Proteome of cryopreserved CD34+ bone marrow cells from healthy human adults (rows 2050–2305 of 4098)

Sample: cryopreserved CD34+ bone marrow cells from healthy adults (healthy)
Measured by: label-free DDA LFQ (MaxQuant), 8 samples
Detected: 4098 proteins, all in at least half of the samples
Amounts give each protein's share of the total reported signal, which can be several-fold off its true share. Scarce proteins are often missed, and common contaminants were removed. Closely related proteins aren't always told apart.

gene,accession,protein,abundance (ppm)
CFI,P05156,Complement factor I,32
RPIA,P49247,Ribose-5-phosphate isomerase,32
PRKACG,P22612,cAMP-dependent protein kinase catalytic subunit gamma,32
POGLUT3,Q7Z4H8,Protein O-glucosyltransferase 3,32
NDUFA7,O95182,NADH dehydrogenase [ubiquinone] 1 alpha subcomplex subunit 7,32
REXO2,Q9Y3B8,"Oligoribonuclease, mitochondrial",32
UNC45A,Q9H3U1,Protein unc-45 homolog A,32
CYB5R1,Q9UHQ9,NADH-cytochrome b5 reductase 1,32
PYM1,Q9BRP8,Partner of Y14 and mago,32
BABAM2,Q9NXR7,BRISC and BRCA1-A complex member 2,32
ABHD16A,O95870,Phosphatidylserine lipase ABHD16A,32
CYBC1,Q9BQA9,Cytochrome b-245 chaperone 1,32
ZNF638,Q14966,Zinc finger protein 638,32
CUL3,Q13618,Cullin-3,32
RBM12,Q9NTZ6,RNA-binding protein 12,32
TBC1D5,Q92609,TBC1 domain family member 5,31
ARHGEF7,Q14155,Rho guanine nucleotide exchange factor 7,31
GMDS,O60547,"GDP-mannose 4,6 dehydratase",31
TSR1,Q2NL82,Pre-rRNA-processing protein TSR1 homolog,31
STAM,Q92783,Signal transducing adapter molecule 1,31
PPAT,Q06203,Amidophosphoribosyltransferase,31
TRNT1,Q96Q11,"CCA tRNA nucleotidyltransferase 1, mitochondrial",31
NOP10,Q9NPE3,H/ACA ribonucleoprotein complex subunit 3,31
CLIC4,Q9Y696,Chloride intracellular channel protein 4,31
FAM136A,Q96C01,Protein FAM136A,31
UBXN4,Q92575,UBX domain-containing protein 4,31
EPS15,P42566,Epidermal growth factor receptor substrate 15,31
COL1A2,P08123,Collagen alpha-2(I) chain,31
ARHGAP15,Q53QZ3,Rho GTPase-activating protein 15,31
GOLPH3,Q9H4A6,Golgi phosphoprotein 3,31
SYF2,O95926,Pre-mRNA-splicing factor SYF2,31
OAS3,Q9Y6K5,2'-5'-oligoadenylate synthase 3,31
PCCB,P05166,"Propionyl-CoA carboxylase beta chain, mitochondrial",31
NDUFS4,O43181,"NADH dehydrogenase [ubiquinone] iron-sulfur protein 4, mitochondrial",31
MYL3/MYL1,P08590,Myosin light chain 3,31
MGST2,Q99735,Microsomal glutathione S-transferase 2,31
ECHDC1,Q9NTX5,Ethylmalonyl-CoA decarboxylase,31
PMVK,Q15126,Phosphomevalonate kinase,31
SWAP70,Q9UH65,Switch-associated protein 70,31
DGKZ,Q13574,Diacylglycerol kinase zeta,31
OSGEP,Q9NPF4,tRNA N6-adenosine threonylcarbamoyltransferase,31
PDXK,O00764,Pyridoxal kinase,30
UBE2M,P61081,NEDD8-conjugating enzyme Ubc12,30
CREB1/CREM,P16220,Cyclic AMP-responsive element-binding protein 1,30
QRICH1,Q2TAL8,Transcriptional regulator QRICH1,30
TOMM20,Q15388,Mitochondrial import receptor subunit TOM20 homolog,30
SLTM,Q9NWH9,SAFB-like transcription modulator,30
ELAC2,Q9BQ52,Zinc phosphodiesterase ELAC protein 2,30
SPARC,P09486,SPARC,30
RER1,O15258,Protein RER1,30
AGO1,Q9UL18,Protein argonaute-1,30
PSMG1,O95456,Proteasome assembly chaperone 1,30
ZC3H15,Q8WU90,Zinc finger CCCH domain-containing protein 15,30
PAPOLA,P51003,Poly(A) polymerase alpha,30
NELFCD,Q8IXH7,Negative elongation factor C/D,30
LARP7,Q4G0J3,La-related protein 7,30
TXN2,Q99757,"Thioredoxin, mitochondrial",30
CSTB,P04080,Cystatin-B,30
VKORC1,Q9BQB6,Vitamin K epoxide reductase complex subunit 1,30
ELOC,Q15369,Elongin-C,30
UBA5,Q9GZZ9,Ubiquitin-like modifier-activating enzyme 5,30
IMPA1,P29218,Inositol monophosphatase 1,30
BCL2L13,Q9BXK5,Bcl-2-like protein 13,30
FTO,Q9C0B1,Alpha-ketoglutarate-dependent dioxygenase FTO,30
GHITM,Q9H3K2,Growth hormone-inducible transmembrane protein,30
IDH3G,P51553,"Isocitrate dehydrogenase [NAD] subunit gamma, mitochondrial",30
PIN1,Q13526,Peptidyl-prolyl cis-trans isomerase NIMA-interacting 1,30
GIT1,Q9Y2X7,ARF GTPase-activating protein GIT1,30
SLC25A10,Q9UBX3,Mitochondrial dicarboxylate carrier,29
AP3B1,O00203,AP-3 complex subunit beta-1,29
WDR82,Q6UXN9,WD repeat-containing protein 82,29
SNX1,Q13596,Sorting nexin-1,29
EXOSC3,Q9NQT5,Exosome complex component RRP40,29
ISOC1,Q96CN7,Isochorismatase domain-containing protein 1,29
LGALS3BP,Q08380,Galectin-3-binding protein,29
NOL9,Q5SY16,Polynucleotide 5'-hydroxyl-kinase NOL9,29
NUP54,Q7Z3B4,Nucleoporin p54,29
TRMT112,Q9UI30,Multifunctional methyltransferase subunit TRM112-like protein,29
GM2A,P17900,Ganglioside GM2 activator,29
CD2AP,Q9Y5K6,CD2-associated protein,29
ATP6V1G1,O75348,V-type proton ATPase subunit G 1,29
LY75,O60449,Lymphocyte antigen 75,29
GP5,P40197,Platelet glycoprotein V,29
TMX3,Q96JJ7,Protein disulfide-isomerase TMX3,29
PPP1R14B,Q96C90,Protein phosphatase 1 regulatory subunit 14B,29
ARFGAP2,Q8N6H7,ADP-ribosylation factor GTPase-activating protein 2,29
GTF3C4,Q9UKN8,General transcription factor 3C polypeptide 4,29
STRN4,Q9NRL3,Striatin-4,29
PPP4C,P60510,Serine/threonine-protein phosphatase 4 catalytic subunit,29
H6PD,O95479,GDH/6PGL endoplasmic bifunctional protein,29
PPME1,Q9Y570,Protein phosphatase methylesterase 1,29
RBM42,Q9BTD8,RNA-binding protein 42,29
PNPO,Q9NVS9,Pyridoxine-5'-phosphate oxidase,29
CSTF2,P33240,Cleavage stimulation factor subunit 2,29
SH3KBP1,Q96B97,SH3 domain-containing kinase-binding protein 1,29
NGLY1,Q96IV0,Peptide-N(4)-(N-acetyl-beta-glucosaminyl)asparagine amidase,29
RPS6KA5,O75582,Ribosomal protein S6 kinase alpha-5,29
TPRKB,Q9Y3C4,EKC/KEOPS complex subunit TPRKB,29
BOLA2,Q9H3K6,BolA-like protein 2,29
FAHD1,Q6P587,"Oxaloacetate tautomerase FAHD1, mitochondrial",29
MRPS9,P82933,Small ribosomal subunit protein uS9m,29
CUX1,P39880,Homeobox protein cut-like 1,29
STAT6,P42226,Signal transducer and activator of transcription 6,29
PAF1,Q8N7H5,RNA polymerase II-associated factor 1 homolog,29
ACY1,Q03154,Aminoacylase-1,28
GNS,P15586,N-acetylglucosamine-6-sulfatase,28
PEX11B,O96011,Peroxisomal membrane protein 11B,28
ABCB10,Q9NRK6,"ATP-binding cassette sub-family B member 10, mitochondrial",28
AHCTF1,Q8WYP5,Protein ELYS,28
CDC73,Q6P1J9,Parafibromin,28
GNA13,Q14344,Guanine nucleotide-binding protein subunit alpha-13,28
P3H1,Q32P28,Prolyl 3-hydroxylase 1,28
GRPEL1,Q9HAV7,"GrpE protein homolog 1, mitochondrial",28
SEC61G,P60059,Protein transport protein Sec61 subunit gamma,28
MPHOSPH10,O00566,U3 small nucleolar ribonucleoprotein protein MPP10,28
SDF2L1,Q9HCN8,Stromal cell-derived factor 2-like protein 1,28
SP100,P23497,Nuclear autoantigen Sp-100,28
WAS,P42768,Actin nucleation-promoting factor WAS,28
MYCBP2,O75592,E3 ubiquitin-protein ligase MYCBP2,28
RPE,Q96AT9,Ribulose-phosphate 3-epimerase,28
VPS29,Q9UBQ0,Vacuolar protein sorting-associated protein 29,28
CGGBP1,Q9UFW8,CGG triplet repeat-binding protein 1,28
EIF2B1,Q14232,Translation initiation factor eIF2B subunit alpha,28
SEC62,Q99442,Translocation protein SEC62,28
TRRAP,Q9Y4A5,Transformation/transcription domain-associated protein,28
RHOT2,Q8IXI1,Mitochondrial Rho GTPase 2,28
NUDCD1,Q96RS6,NudC domain-containing protein 1,28
MTX2,O75431,Metaxin-2,28
GTPBP1,O00178,GTP-binding protein 1,28
MRPL15,Q9P015,Large ribosomal subunit protein uL15m,28
UTP20,O75691,Small subunit processome component 20 homolog,28
UPF2,Q9HAU5,Regulator of nonsense transcripts 2,28
VPS18,Q9P253,Vacuolar protein sorting-associated protein 18 homolog,28
CWF19L1,Q69YN2,CWF19-like protein 1,28
MDC1,Q14676,Mediator of DNA damage checkpoint protein 1,28
TMED4,Q7Z7H5,Transmembrane emp24 domain-containing protein 4,28
DNAH8,Q96JB1,Dynein axonemal heavy chain 8,27
PLAA,Q9Y263,Phospholipase A-2-activating protein,27
RFTN1,Q14699,Raftlin,27
WDR75,Q8IWA0,WD repeat-containing protein 75,27
LRRC40,Q9H9A6,Leucine-rich repeat-containing protein 40,27
ACOT7,O00154,Cytosolic acyl coenzyme A thioester hydrolase,27
IGLL1,P15814,Immunoglobulin lambda-like polypeptide 1,27
GLRX5,Q86SX6,"Glutaredoxin-related protein 5, mitochondrial",27
VPS4A,Q9UN37,Vacuolar protein sorting-associated protein 4A,27
MYL9,P24844,Myosin regulatory light polypeptide 9,27
GTF2F2,P13984,General transcription factor IIF subunit 2,27
POGLUT1,Q8NBL1,Protein O-glucosyltransferase 1,27
SCAMP1,O15126,Secretory carrier-associated membrane protein 1,27
UFD1,Q92890,Ubiquitin recognition factor in ER-associated degradation protein 1,27
CASP1,P29466,Caspase-1,27
RPP30,P78346,Ribonuclease P protein subunit p30,27
EPB41L2,O43491,Band 4.1-like protein 2,27
EIF2B5,Q13144,Translation initiation factor eIF2B subunit epsilon,27
UBE2O,Q9C0C9,(E3-independent) E2 ubiquitin-conjugating enzyme,27
UTP14A,Q9BVJ6,U3 small nucleolar RNA-associated protein 14 homolog A,27
TSTD1,Q8NFU3,Thiosulfate:glutathione sulfurtransferase,27
YARS2,Q9Y2Z4,"Tyrosine--tRNA ligase, mitochondrial",27
DAGLB,Q8NCG7,Diacylglycerol lipase-beta,27
PTK2B,Q14289,Protein-tyrosine kinase 2-beta,27
RFC1,P35251,Replication factor C subunit 1,27
CSNK2A2,P19784,Casein kinase II subunit alpha',27
NDUFB11,Q9NX14,"NADH dehydrogenase [ubiquinone] 1 beta subcomplex subunit 11, mitochondrial",27
TMCO1,Q9UM00,Calcium load-activated calcium channel,27
COPS8,Q99627,COP9 signalosome complex subunit 8,27
CHMP5,Q9NZZ3,Charged multivesicular body protein 5,27
SELP,P16109,P-selectin,27
ADAM10,O14672,Disintegrin and metalloproteinase domain-containing protein 10,27
GBP4,Q96PP9,Guanylate-binding protein 4,27
NCAPH,Q15003,Condensin complex subunit 2,26
RP2,O75695,Protein XRP2,26
MAP2K2,P36507,Dual specificity mitogen-activated protein kinase kinase 2,26
GALNT7,Q86SF2,N-acetylgalactosaminyltransferase 7,26
PTPN7,P35236,Tyrosine-protein phosphatase non-receptor type 7,26
SDHC,Q99643,"Succinate dehydrogenase cytochrome b560 subunit, mitochondrial",26
ACBD3,Q9H3P7,Golgi resident protein GCP60,26
DEF6,Q9H4E7,Differentially expressed in FDCP 6 homolog,26
HSPBP1,Q9NZL4,Hsp70-binding protein 1,26
PSTPIP2,Q9H939,Proline-serine-threonine phosphatase-interacting protein 2,26
TRIP12,Q14669,E3 ubiquitin-protein ligase TRIP12,26
PRPSAP1,Q14558,Phosphoribosyl pyrophosphate synthase-associated protein 1,26
STXBP3,O00186,Syntaxin-binding protein 3,26
DENR,O43583,Density-regulated protein,26
DBR1,Q9UK59,Lariat debranching enzyme,26
CLNS1A,P54105,Methylosome subunit pICln,26
SKAP2,O75563,Src kinase-associated phosphoprotein 2,26
RUSF1,Q96GQ5,RUS family member 1,26
SNCA,P37840,Alpha-synuclein,26
PACSIN2,Q9UNF0,Protein kinase C and casein kinase substrate in neurons protein 2,26
PTDSS1,P48651,Phosphatidylserine synthase 1,26
FLI1,Q01543,Friend leukemia integration 1 transcription factor,26
ENDOD1,O94919,Endonuclease domain-containing 1 protein,26
ARMC10,Q8N2F6,Armadillo repeat-containing protein 10,26
WRNIP1,Q96S55,ATPase WRNIP1,26
COX7A2L,O14548,"Cytochrome c oxidase subunit 7A2-like, mitochondrial",26
KIF11,P52732,Kinesin-like protein KIF11,26
RAB3GAP1,Q15042,Rab3 GTPase-activating protein catalytic subunit,26
DIMT1,Q9UNQ2,Dimethyladenosine transferase,26
EXOSC6,Q5RKV6,Exosome complex component MTR3,26
PCID2,Q5JVF3,PCI domain-containing protein 2,26
PRPF38A,Q8NAV1,Pre-mRNA-splicing factor 38A,26
PTMS,P20962,Parathymosin,26
POGZ,Q7Z3K3,Pogo transposable element with ZNF domain,26
SUGP2,Q8IX01,SURP and G-patch domain-containing protein 2,26
DDI2,Q5TDH0,Protein DDI1 homolog 2,26
CYP20A1,Q6UW02,Cytochrome P450 20A1,26
NLRX1,Q86UT6,NLR family member X1,25
NRM,Q8IXM6,Nurim,25
MTX1,Q13505,Metaxin-1,25
NT5C,Q8TCD5,"5'(3')-deoxyribonucleotidase, cytosolic type",25
TMX4,Q9H1E5,Thioredoxin-related transmembrane protein 4,25
PPP5C,P53041,Serine/threonine-protein phosphatase 5,25
PPP6R3,Q5H9R7,Serine/threonine-protein phosphatase 6 regulatory subunit 3,25
EPHX1,P07099,Epoxide hydrolase 1,25
RALA,P11233,Ras-related protein Ral-A,25
ARFGEF1,Q9Y6D6,Brefeldin A-inhibited guanine nucleotide-exchange protein 1,25
MRPL13,Q9BYD1,Large ribosomal subunit protein uL13m,25
MIX23,Q4VC31,Protein MIX23,25
PDE12,Q6L8Q7,"2',5'-phosphodiesterase 12",25
MRPS34,P82930,Small ribosomal subunit protein mS34,25
NDUFB6,O95139,NADH dehydrogenase [ubiquinone] 1 beta subcomplex subunit 6,25
CLPX,O76031,"ATP-dependent clpX-like chaperone, mitochondrial",25
PAXX,Q9BUH6,Protein PAXX,25
ENY2,Q9NPA8,Transcription and mRNA export factor ENY2,25
F11R,Q9Y624,Junctional adhesion molecule A,25
LRP1,Q07954,Prolow-density lipoprotein receptor-related protein 1,25
MRPL28,Q13084,Large ribosomal subunit protein bL28m,25
HDAC7,Q8WUI4,Histone deacetylase 7,25
GNG5,P63218,Guanine nucleotide-binding protein G(I)/G(S)/G(O) subunit gamma-5,25
GOLGA2,Q08379,Golgin subfamily A member 2,25
ZCCHC8,Q6NZY4,Zinc finger CCHC domain-containing protein 8,25
ROCK1,Q13464,Rho-associated protein kinase 1,25
MTOR,P42345,Serine/threonine-protein kinase mTOR,25
MRPS23,Q9Y3D9,Small ribosomal subunit protein mS23,25
RBM22,Q9NW64,Pre-mRNA-splicing factor RBM22,25
ACOT13,Q9NPJ3,Acyl-coenzyme A thioesterase 13,25
CFAP44,Q96MT7,Cilia- and flagella-associated protein 44,25
BAG6,P46379,Large proline-rich protein BAG6,25
PCYOX1,Q9UHG3,Prenylcysteine oxidase 1,25
MCMBP,Q9BTE3,Mini-chromosome maintenance complex-binding protein,25
TIPRL,O75663,TIP41-like protein,25
JADE2,Q9NQC1,E3 ubiquitin-protein ligase Jade-2,25
UFM1,P61960,Ubiquitin-fold modifier 1,25
GYS1,P13807,"Glycogen [starch] synthase, muscle",24
ACAP1,Q15027,"Arf-GAP with coiled-coil, ANK repeat and PH domain-containing protein 1",24
PIGT,Q969N2,GPI-anchor transamidase component PIGT,24
WTAP,Q15007,Pre-mRNA-splicing regulator WTAP,24
TERF2,Q15554,Telomeric repeat-binding factor 2,24
NCOR1,O75376,Nuclear receptor corepressor 1,24
EHMT2,Q96KQ7,Histone-lysine N-methyltransferase EHMT2,24
TPD52,P55327,Tumor protein D52,24
MRPS16,Q9Y3D3,Small ribosomal subunit protein bS16m,24
MRPL46,Q9H2W6,Large ribosomal subunit protein mL46,24
POLR1B,Q9H9Y6,DNA-directed RNA polymerase I subunit RPA2,24
CARM1,Q86X55,Histone-arginine methyltransferase CARM1,24
ITGAL,P20701,Integrin alpha-L,24